# eif5a.L, Eukaryotic translation initiation factor 5A-1, Xenopus laevis

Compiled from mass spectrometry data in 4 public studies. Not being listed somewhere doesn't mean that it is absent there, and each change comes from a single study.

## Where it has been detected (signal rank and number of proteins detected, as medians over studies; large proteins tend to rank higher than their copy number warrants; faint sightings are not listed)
- oocytes: rank 160 of 5100 (1 study)
- animal cap blastomeres: rank 210 of 740 (1 study)
- D11 blastomere: rank 240 of 430 (1 study)

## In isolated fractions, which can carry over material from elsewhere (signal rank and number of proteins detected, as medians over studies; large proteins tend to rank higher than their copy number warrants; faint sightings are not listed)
- D11 blastomere, aspirated subcellular portion: rank 80 of 1200 (1 study)
- egg extract, sucrose gradient fraction: rank 200 of 2000 (1 study)